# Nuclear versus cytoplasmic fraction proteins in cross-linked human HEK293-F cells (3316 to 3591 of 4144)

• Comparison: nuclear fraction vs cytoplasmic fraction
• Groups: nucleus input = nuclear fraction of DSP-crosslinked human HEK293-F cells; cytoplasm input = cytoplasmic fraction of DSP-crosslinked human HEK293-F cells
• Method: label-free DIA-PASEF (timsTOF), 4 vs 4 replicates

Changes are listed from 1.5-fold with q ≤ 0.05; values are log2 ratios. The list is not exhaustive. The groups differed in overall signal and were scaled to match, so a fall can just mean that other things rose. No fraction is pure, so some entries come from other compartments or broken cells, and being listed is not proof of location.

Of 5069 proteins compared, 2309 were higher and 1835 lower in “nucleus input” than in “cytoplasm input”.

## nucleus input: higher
symbol,description,log2_ratio,q
HIGD2A,"HIG1 domain family member 2A, mitochondrial",+1.3,2e-05
H3-3B,H3.3 histone B,+1.3,0.0003
GNB2,Guanine nucleotide-binding protein G(I)/G(S)/G(T) subunit beta-2,+1.3,1e-08
TPM1,Tropomyosin 1,+1.3,1e-07
MSI2,RNA-binding protein Musashi homolog 2,+1.3,4e-07
NUMB,Protein numb homolog,+1.3,2e-06
NABP2,SOSS complex subunit B1,+1.3,1e-05
PTPRK,Receptor-type tyrosine-protein phosphatase kappa,+1.3,5e-05
WBP4,WW domain-binding protein 4,+1.3,7e-05
SLBP,Histone RNA hairpin-binding protein,+1.3,2e-06
E5RI56,S-phase kinase-associated protein 1,+1.3,1e-06
AASDH,Beta-alanine-activating enzyme,+1.3,2e-05
MYO1D,Unconventional myosin-Id,+1.3,3e-08
MYO1C,Unconventional myosin-Ic,+1.3,7e-08
PCBP1,Poly(rC)-binding protein 1,+1.3,4e-09
NFYB,Nuclear transcription factor Y subunit beta,+1.3,2e-05
PPP1CB,Serine/threonine-protein phosphatase PP1-beta catalytic subunit,+1.3,1e-07
CETN2,Centrin-2,+1.3,1e-06
OXA1L,Mitochondrial inner membrane protein OXA1L,+1.3,0.001
GCC2,GRIP and coiled-coil domain-containing protein 2,+1.3,8e-07
MSH3,DNA mismatch repair protein Msh3,+1.3,1e-08
LENG1,Leukocyte receptor cluster member 1,+1.3,6e-07
CSNK2A1,Casein kinase II subunit alpha,+1.3,7e-09
PRMT6,Protein arginine N-methyltransferase 6,+1.3,5e-06
KIF2C,Kinesin-like protein KIF2C,+1.3,1e-07
RFX5,DNA-binding protein RFX5,+1.3,4e-07
MRPL33,Large ribosomal subunit protein bL33m,+1.3,0.0002
LRRC8C,Volume-regulated anion channel subunit LRRC8C,+1.3,0.002
PTDSS1,Phosphatidylserine synthase 1,+1.3,0.002
LENG9,Leukocyte receptor cluster member 9,+1.3,9e-05
SART3,"Spliceosome associated factor 3, U4/U6 recycling protein",+1.2,7e-08
MRPL2,Large ribosomal subunit protein uL2m,+1.2,1e-05
RNMT,mRNA cap guanine-N(7) methyltransferase,+1.2,3e-08
FLOT2,Flotillin-2,+1.2,1e-07
POLR3E,DNA-directed RNA polymerase III subunit RPC5,+1.2,9e-06
GOLGA4,Golgin subfamily A member 4,+1.2,1e-06
EPB41L5,Band 4.1-like protein 5,+1.2,1e-05
VRK3,Serine/threonine-protein kinase VRK3,+1.2,1e-07
WHR1,Winged helix repair factor 1,+1.2,0.01
ATP5PB,"ATP synthase peripheral stalk subunit b, mitochondrial",+1.2,3e-05
UQCRFS1,"Cytochrome b-c1 complex subunit Rieske, mitochondrial",+1.2,2e-05
DERPC,Decreased expression in renal and prostate cancer protein,+1.2,9e-07
PPM1L,Protein phosphatase 1L,+1.2,0.0001
PALM2AKAP2,PALM2-AKAP2 fusion protein,+1.2,1e-05
ADD1,Alpha-adducin,+1.2,1e-07
UBE2A,Ubiquitin-conjugating enzyme E2 A,+1.2,5e-07
ERCC4,DNA repair endonuclease XPF,+1.2,4e-07
RECQL,ATP-dependent DNA helicase Q1,+1.2,5e-06
MRPL20,Large ribosomal subunit protein bL20m,+1.2,7e-06
MCM6,DNA replication licensing factor MCM6,+1.2,2e-08
TULP3,Tubby-related protein 3,+1.2,3e-05
PDLIM7,PDZ and LIM domain protein 7,+1.2,5e-07
MCM3,DNA replication licensing factor MCM3,+1.2,4e-08
RANBP6,Ran-binding protein 6,+1.2,1e-06
MRPL43,Large ribosomal subunit protein mL43,+1.2,5e-06
ACTG1,Actin gamma 1,+1.2,7e-08
KTN1,Kinectin,+1.2,2e-07
EYA4,Protein phosphatase EYA4,+1.2,0.002
CASK,Peripheral plasma membrane protein CASK,+1.2,3e-07
NHERF2,Na(+)/H(+) exchange regulatory cofactor NHE-RF2,+1.2,8e-06
MSI1,RNA-binding protein Musashi homolog 1,+1.2,3e-07
SBF2,Myotubularin-related protein 13,+1.2,4e-06
TMED4,Transmembrane emp24 domain-containing protein 4,+1.2,1e-06
HIP1R,Huntingtin-interacting protein 1-related protein,+1.2,8e-07
FAM83H,Protein FAM83H,+1.2,1e-07
FAM162A,Protein FAM162A,+1.2,0.005
MRPS11,Small ribosomal subunit protein uS11m,+1.2,2e-05
GPALPP1,GPALPP motifs-containing protein 1,+1.2,6e-06
MYLK,"Myosin light chain kinase, smooth muscle",+1.2,0.002
C11orf98,Uncharacterized protein C11orf98,+1.2,4e-07
TIMMDC1,"Complex I assembly factor TIMMDC1, mitochondrial",+1.2,0.0003
MSH6,DNA mismatch repair protein Msh6,+1.2,3e-08
ERLIN1,Erlin-1,+1.2,4e-07
MCM7,DNA replication licensing factor MCM7,+1.2,3e-07
RXRA,Retinoic acid receptor RXR-alpha,+1.2,0.003
RB1,Retinoblastoma-associated protein,+1.2,1e-06
GPR89A/GPR89B,Golgi pH regulator A,+1.2,5e-05
FAM20B,Glycosaminoglycan xylosylkinase,+1.2,4e-05
RFC4,Replication factor C subunit 4,+1.2,4e-08
MRPL18,Large ribosomal subunit protein uL18m,+1.2,2e-05
CCDC88A,Girdin,+1.2,8e-06
POLA1,DNA polymerase alpha catalytic subunit,+1.2,2e-07
MORF4L2,Mortality factor 4-like protein 2,+1.2,3e-06
LSR,Lipolysis-stimulated lipoprotein receptor,+1.2,7e-07
POLD2,DNA polymerase delta subunit 2,+1.2,4e-08
DBR1,Lariat debranching enzyme,+1.2,2e-07
AFG3L2,Mitochondrial inner membrane m-AAA protease component AFG3L2,+1.2,5e-05
GNB4,Guanine nucleotide-binding protein subunit beta-4,+1.2,4e-06
RFC2,Replication factor C subunit 2,+1.2,4e-08
CTNNAL1,Alpha-catulin,+1.1,8e-07
ZNHIT3,Zinc finger HIT domain-containing protein 3,+1.1,9e-06
CMTR1,Cap-specific mRNA (nucleoside-2'-O-)-methyltransferase 1,+1.1,3e-06
HIRIP3,HIRA-interacting protein 3,+1.1,5e-07
POP7,Ribonuclease P protein subunit p20,+1.1,9e-07
KBTBD4,Kelch repeat and BTB domain-containing protein 4,+1.1,0.0003
RANGAP1,Ran GTPase-activating protein 1,+1.1,7e-09
LUZP1,Leucine zipper protein 1,+1.1,1e-06
TJP2,Tight junction protein 2,+1.1,1e-07
POLR2H,"DNA-directed RNA polymerases I, II, and III subunit RPABC3",+1.1,4e-07
FLOT1,Flotillin-1,+1.1,1e-07
TMED7,Transmembrane emp24 domain-containing protein 7,+1.1,1e-06
PLK1,Serine/threonine-protein kinase PLK1,+1.1,2e-06
DCAF1,DDB1- and CUL4-associated factor 1,+1.1,9e-07
NAF1,H/ACA ribonucleoprotein complex non-core subunit NAF1,+1.1,4e-05
SLC4A1AP,Kanadaptin,+1.1,8e-08
IRS4,Insulin receptor substrate 4,+1.1,1e-08
FBXW11,F-box/WD repeat-containing protein 11,+1.1,2e-05
CHLSN,Protein cholesin,+1.1,3e-06
PPFIBP1,Liprin-beta-1,+1.1,2e-05
A0A1W2PRB8,Cofactor required for Sp1 transcriptional activation subunit 6,+1.1,5e-07
DIS3,Exosome complex exonuclease RRP44,+1.1,9e-08
PDF,"Peptide deformylase, mitochondrial",+1.1,0.0003
SEC13,Protein SEC13 homolog,+1.1,1e-08
NDUFA4,Cytochrome c oxidase subunit NDUFA4,+1.1,6e-06
TOMM70,Mitochondrial import receptor subunit TOM70,+1.1,1e-05
PARD3,Partitioning defective 3 homolog,+1.1,1e-06
POLA2,DNA polymerase alpha subunit B,+1.1,2e-06
ACTN1,Alpha-actinin-1,+1.1,5e-08
SNAP23,Synaptosomal-associated protein 23,+1.1,3e-06
SLC25A33,Solute carrier family 25 member 33,+1.1,0.0009
GNA11,Guanine nucleotide-binding protein subunit alpha-11,+1.1,0.0003
RFC5,Replication factor C subunit 5,+1.1,5e-08
RTRAF,"RNA transcription, translation and transport factor protein",+1.1,6e-07
MRPL37,Large ribosomal subunit protein mL37,+1.1,1e-05
WRAP53,Telomerase Cajal body protein 1,+1.1,1e-06
VRK2,Serine/threonine-protein kinase VRK2,+1.1,1e-05
MRPL17,Large ribosomal subunit protein bL17m,+1.1,5e-06
MRPL58,Large ribosomal subunit protein mL62,+1.1,1e-05
LONRF2,LON peptidase N-terminal domain and RING finger protein 2,+1.1,1e-05
PACSIN3,Protein kinase C and casein kinase substrate in neurons protein 3,+1.1,1e-06
ELAVL2,ELAV-like protein 2,+1.1,0.0001
HSF1,Heat shock factor protein 1,+1.1,8e-07
RAD51AP1,RAD51-associated protein 1,+1.1,8e-06
MCM4,DNA replication licensing factor MCM4,+1.1,3e-08
MCM2,DNA replication licensing factor MCM2,+1.1,5e-08
POLR1C,DNA-directed RNA polymerases I and III subunit RPAC1,+1.1,5e-07
WEE1,Wee1-like protein kinase,+1.1,0.0002
RAD17,Cell cycle checkpoint protein RAD17,+1.0,5e-06

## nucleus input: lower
gene,protein,log2_ratio,q
CDK5,Cyclin-dependent kinase 5,-1.1,4e-08
MAPK9,Mitogen-activated protein kinase 9,-1.1,2e-05
SLC25A3,Solute carrier family 25 member 3,-1.1,3e-05
PSMA7,Proteasome subunit alpha type-7,-1.1,8e-07
LRRC57,Leucine-rich repeat-containing protein 57,-1.1,1e-05
ANKRD40,Ankyrin repeat domain-containing protein 40,-1.1,0.0004
TFCP2,Alpha-globin transcription factor CP2,-1.1,3e-07
STAT1,Signal transducer and activator of transcription 1-alpha/beta,-1.1,4e-07
SNX9,Sorting nexin-9,-1.1,6e-07
PSMD14,26S proteasome non-ATPase regulatory subunit 14,-1.1,4e-08
RPS26,Small ribosomal subunit protein eS26,-1.1,0.0003
RPS27A,Ubiquitin-ribosomal protein eS31 fusion protein,-1.1,3e-07
CDK6,Cyclin-dependent kinase 6,-1.1,0.007
EIF2AK2,"Interferon-induced, double-stranded RNA-activated protein kinase",-1.0,2e-07
PSMB2,Proteasome subunit beta type-2,-1.0,2e-07
MFGE8,Lactadherin,-1.0,2e-05
YTHDF2,YTH domain-containing family protein 2,-1.0,9e-07
MCAM,Cell surface glycoprotein MUC18,-1.0,0.0002
ZMPSTE24,CAAX prenyl protease 1 homolog,-1.0,1e-05
STK3,Serine/threonine-protein kinase 3,-1.0,2e-07
ABR,Active breakpoint cluster region-related protein,-1.0,4e-06
CCDC134,Coiled-coil domain-containing protein 134,-1.0,7e-06
SARS2,"Serine--tRNA ligase, mitochondrial",-1.0,7e-05
EPN1,Epsin-1,-1.0,2e-06
CEP97,Centrosomal protein of 97 kDa,-1.0,1e-05
PDK1,"[Pyruvate dehydrogenase (acetyl-transferring)] kinase isozyme 1, mitochondrial",-1.0,0.0002
SPTLC1,Serine palmitoyltransferase 1,-1.0,3e-06
MAPK1,Mitogen-activated protein kinase 1,-1.0,1e-07
DNAJA2,DnaJ homolog subfamily A member 2,-1.0,4e-07
P4HA2,Prolyl 4-hydroxylase subunit alpha-2,-1.0,1e-06
GORASP2,Golgi reassembly-stacking protein 2,-1.0,3e-06
COPS8,COP9 signalosome complex subunit 8,-1.0,6e-07
ELP2,Elongator complex protein 2,-1.0,2e-06
WDCP,WD repeat and coiled-coil-containing protein,-1.0,5e-05
GEMIN6,Gem-associated protein 6,-1.0,7e-06
ATP6V1H,V-type proton ATPase subunit H,-1.0,3e-07
CCDC25,Coiled-coil domain-containing protein 25,-1.0,0.0006
RPL15,Large ribosomal subunit protein eL15,-1.0,4e-08
TIPRL,TIP41-like protein,-1.0,2e-07
NKIRAS2,NF-kappa-B inhibitor-interacting Ras-like protein 2,-1.0,7e-06
RPS25,Small ribosomal subunit protein eS25,-1.0,5e-06
RFT1,Man(5)GlcNAc(2)-PP-dolichol translocation protein RFT1,-1.0,2e-06
RAP1B,Ras-related protein Rap-1b,-1.0,3e-07
RAC3,Ras-related C3 botulinum toxin substrate 3,-1.0,0.0006
IGF2R,Cation-independent mannose-6-phosphate receptor,-1.0,4e-06
CCNB1,G2/mitotic-specific cyclin-B1,-1.0,1e-06
SPART,Spartin,-1.0,6e-06
RAB3GAP2,Rab3 GTPase-activating protein non-catalytic subunit,-1.0,5e-06
COA6,Cytochrome c oxidase assembly factor 6 homolog,-1.0,7e-05
RPL37A,Large ribosomal subunit protein eL43,-1.0,6e-08
HSPA5,Endoplasmic reticulum chaperone BiP,-1.0,2e-07
NME4,"Nucleoside diphosphate kinase, mitochondrial",-1.0,0.0001
RPL17,Large ribosomal subunit protein uL22,-1.0,3e-07
UPF1,Regulator of nonsense transcripts 1,-1.0,4e-08
DNAJC7,DnaJ homolog subfamily C member 7,-1.0,1e-07
EHD4,EH domain-containing protein 4,-1.0,9e-07
VPS29,Vacuolar protein sorting-associated protein 29,-1.0,3e-05
COL2A1,Collagen alpha-1(II) chain,-1.0,6e-06
ANXA7,Annexin A7,-1.0,1e-07
ATP1B3,Sodium/potassium-transporting ATPase subunit beta-3,-1.0,3e-06
PFN2,Profilin,-1.0,4e-07
RPS12,Small ribosomal subunit protein eS12,-1.0,1e-07
RGS10,Regulator of G-protein signaling 10,-1.0,2e-05
JPT2,Jupiter microtubule associated homolog 2,-1.0,1e-05
ARMC1,Armadillo repeat-containing protein 1,-1.0,0.002
AHCYL1,S-adenosylhomocysteine hydrolase-like protein 1,-1.0,1e-06
EDF1,Endothelial differentiation-related factor 1,-1.0,4e-06
ANKS1A,Ankyrin repeat and SAM domain-containing protein 1A,-1.0,0.0003
PSMC4,26S proteasome regulatory subunit 6B,-1.0,3e-07
RAB22A,Ras-related protein Rab-22A,-1.0,0.006
SET,Protein SET,-1.0,3e-07
DBNL,Drebrin-like protein,-1.0,4e-07
RPS27L,Ribosomal protein eS27-like,-1.0,0.0002
GPS1,COP9 signalosome complex subunit 1,-1.0,2e-07
RPL18A,Large ribosomal subunit protein eL20,-1.0,8e-07
C17orf75,Protein Njmu-R1,-1.0,4e-05
PPFIA3,Liprin-alpha-3,-1.0,0.0006
RPL35,Large ribosomal subunit protein uL29,-1.0,5e-08
AP1G1,AP-1 complex subunit gamma-1,-1.0,7e-06
CRYZL1,Quinone oxidoreductase-like protein 1,-1.0,2e-06
PSMD11,26S proteasome non-ATPase regulatory subunit 11,-1.0,3e-07
ARHGEF18,Rho guanine nucleotide exchange factor 18,-1.0,6e-05
RAC1,Ras-related C3 botulinum toxin substrate 1,-1.0,0.0002
PSMB5,Proteasome subunit beta type-5,-1.0,9e-08
SNAP29,Synaptosomal-associated protein 29,-1.0,4e-05
YTHDF3,YTH domain-containing family protein 3,-1.0,5e-05
SRPRB,Signal recognition particle receptor subunit beta,-1.0,8e-07
DCTN6,Dynactin subunit 6,-1.0,9e-05
RPS27,Small ribosomal subunit protein eS27,-1.0,3e-07
LARP4,La-related protein 4,-1.0,8e-06
PSMC2,26S proteasome regulatory subunit 7,-1.0,1e-07
ZNHIT2,Zinc finger HIT domain-containing protein 2,-1.0,0.002
CISD2,CDGSH iron-sulfur domain-containing protein 2,-0.9,5e-06
TRMT112,Multifunctional methyltransferase subunit TRM112-like protein,-0.9,1e-06
BCCIP,BRCA2 and CDKN1A-interacting protein,-0.9,4e-07
RPS10,Small ribosomal subunit protein eS10,-0.9,2e-07
METTL1,tRNA (guanine-N(7)-)-methyltransferase,-0.9,1e-05
ALCAM,CD166 antigen,-0.9,0.0004
PFDN2,Prefoldin subunit 2,-0.9,4e-06
SSB,Lupus La protein,-0.9,3e-07
LAMC1,Laminin subunit gamma-1,-0.9,2e-06
BCS1L,Mitochondrial chaperone BCS1,-0.9,0.006
VPS35,Vacuolar protein sorting-associated protein 35,-0.9,4e-06
FAM91A1,Protein FAM91A1,-0.9,6e-05
PPP6R2,Serine/threonine-protein phosphatase 6 regulatory subunit 2,-0.9,1e-05
RAB8A,Ras-related protein Rab-8A,-0.9,3e-06
DICER1,Endoribonuclease Dicer,-0.9,7e-06
AP1S1,AP-1 complex subunit sigma-1A,-0.9,0.007
NDE1,NudE neurodevelopment protein 1,-0.9,8e-05
RPS16,Small ribosomal subunit protein uS9,-0.9,5e-07
RAB6A,Ras-related protein Rab-6A,-0.9,9e-07
SLC27A4,Long-chain fatty acid transport protein 4,-0.9,2e-05
RPS18,Small ribosomal subunit protein uS13,-0.9,9e-07
WDR13,WD repeat-containing protein 13,-0.9,0.0002
ATP6V1B2,"V-type proton ATPase subunit B, brain isoform",-0.9,2e-06
DNAJB11,DnaJ homolog subfamily B member 11,-0.9,2e-07
ARIH2,E3 ubiquitin-protein ligase ARIH2,-0.9,2e-05
PYM1,Partner of Y14 and mago,-0.9,8e-06
DSTN,Destrin,-0.9,2e-05
APPL1,DCC-interacting protein 13-alpha,-0.9,1e-06
SH3BGRL2,SH3 domain-binding glutamic acid-rich-like protein 2,-0.9,1e-05
MEMO1,Protein MEMO1,-0.9,0.0002
UBP1,Upstream-binding protein 1,-0.9,0.0001
PPIP5K2,Inositol hexakisphosphate and diphosphoinositol-pentakisphosphate kinase 2,-0.9,9e-05
SURF4,Surfeit locus protein 4,-0.9,0.003
ASCC3,Activating signal cointegrator 1 complex subunit 3,-0.9,2e-06
ATXN2L,Ataxin-2-like protein,-0.9,1e-06
PRRC2C,Proline rich coiled-coil 2C,-0.9,1e-06
HMOX1,Heme oxygenase 1,-0.9,0.002
RPS11,Small ribosomal subunit protein uS17,-0.9,6e-08
XPOT,Exportin-T,-0.9,3e-05
KLC2,Kinesin light chain 2,-0.9,3e-05
DDRGK1,DDRGK domain-containing protein 1,-0.9,3e-06
PSMD1,26S proteasome non-ATPase regulatory subunit 1,-0.9,2e-06
PDCD2L,Programmed cell death protein 2-like,-0.9,2e-05
ARIH1,E3 ubiquitin-protein ligase ARIH1,-0.9,2e-06
BRI3BP,BRI3-binding protein,-0.9,2e-05
RPS8,Small ribosomal subunit protein eS8,-0.9,2e-07